== PKP2, Plastidial pyruvate kinase 2, Arabidopsis thaliana [Q9FLW9] ==

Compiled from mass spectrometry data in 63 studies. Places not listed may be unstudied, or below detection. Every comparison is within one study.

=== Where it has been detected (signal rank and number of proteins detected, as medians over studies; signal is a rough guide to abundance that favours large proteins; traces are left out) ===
• cell suspension culture  rank 240 of 4800 (1 study)
• cultured cells  rank 570 of 3500 (3 studies, 450 to 650)
• seedling  rank 600 of 3800 (19 studies, middle half 430 to 690)
• whole plant  rank 720 of 4600 (5 studies, 320 to 1200)
• shoot  rank 770 of 4400 (5 studies, 490 to 1600)
• seedling (Arabidopsis thaliana with Actinacidiphila bryophytorum)  rank 570 of 2400 (1 study)
• seedling (Arabidopsis thaliana with Actinacidiphila cocklensis)  rank 590 of 2400 (1 study)
• rosette  rank 630 of 2500 (5 studies, 300 to 1500)
• seed  rank 1100 of 7800 (1 study)
• root  rank 1000 of 5700 (6 studies, 660 to 2600)
• mature pollen  rank 820 of 3700 (1 study)
• leaf  rank 730 of 2700 (12 studies, middle half 680 to 840)
• embryo  rank 700 of 1900 (1 study)
• leaf epidermis  rank 1100 of 3700 (1 study)
• leaf epidermis (Arabidopsis thaliana with Fusarium graminearum)  rank 1100 of 3600 (1 study)
• dry seed  rank 1400 of 2800 (1 study)

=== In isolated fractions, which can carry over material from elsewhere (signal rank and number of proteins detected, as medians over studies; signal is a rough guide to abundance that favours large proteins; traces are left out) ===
• cell suspension culture, soluble fraction  rank 170 of 6000 (1 study)
• cotyledon, soluble fraction  rank 150 of 1800 (1 study)
• leaf, chloroplasts  rank 180 of 1400 (1 study)
• leaf, ammonium sulfate fraction  rank 270 of 1300 (1 study)
• hypocotyl, cytosol  rank 540 of 2900 (1 study)
• seed, monosomes  rank 980 of 6300 (1 study)
• seed, polysomes  rank 1500 of 5300 (1 study)

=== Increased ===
• dry seeds of Arabidopsis thaliana | YFP-AFP2 overexpression vs Col-0 wild type | 3.3× (n=3)
• dry seeds of Arabidopsis thaliana | YFP-AFP2 overexpression vs dwa1 dwa2 double mutant, both in dwa1 dwa2 background | 2.1× (n=3)
• roots of Arabidopsis thaliana seedlings | G. diazotrophicus PAL5 volatiles (21 days) vs no volatiles | 1.9× (n=3)
• seedlings of Arabidopsis thaliana Col-0 | clpc1 mutant vs wild type | 2.5× (n=3)
• seedlings of Arabidopsis thaliana Col-0 | gun1-101 clpc1 double mutant (20 days) vs wild type (11 days) | 2× (n=3)
• whole seedlings of Arabidopsis thaliana Col-0 grown 3 days in the dark | 72 h white light vs 0 h (etiolated) | 1.6× (n=3)
• whole seedlings of Arabidopsis thaliana Col-0 grown 3 days in the dark | 96 h white light vs 0 h (etiolated) | 1.7× (n=3)
• 6-day-old Arabidopsis thaliana Col-0 seedlings | lincomycin vs untreated, in Col-0 | 1.6× (n=3)
• 6-day-old Arabidopsis thaliana gun1-102 mutant seedlings | lincomycin vs untreated, in gun1-102 mutant | 1.6× (n=3)

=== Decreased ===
• leaves of 28-day-old Arabidopsis thaliana plants | pNHP1 line vs wild type | 1.6× (n=3)
• leaves of 28-day-old Arabidopsis thaliana plants | pNHP2 line vs wild type | 1.5× (n=3)
• seeds of Arabidopsis thaliana accession Cvi-0 | imbibed (48 h) vs after-ripened seeds, monosomal fraction | 2.3× (n=3)
• Arabidopsis thaliana plants | nitrogen starvation vs control with nitrogen, in atg5 knockout | 1.5× (n=4)
• Arabidopsis thaliana plants | nitrogen starvation vs control with nitrogen, in atg7 knockout | 1.6× (n=4)
• Arabidopsis thaliana plants | nitrogen starvation vs control with nitrogen, in atg8 nine-gene mutant | 1.5× (n=4)

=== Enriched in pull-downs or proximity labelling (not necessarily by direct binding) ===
• click-enriched newly synthesized proteins from Arabidopsis thaliana seedlings | AHA-labelled click enrichment vs no-AHA control | 2.2× (n=4)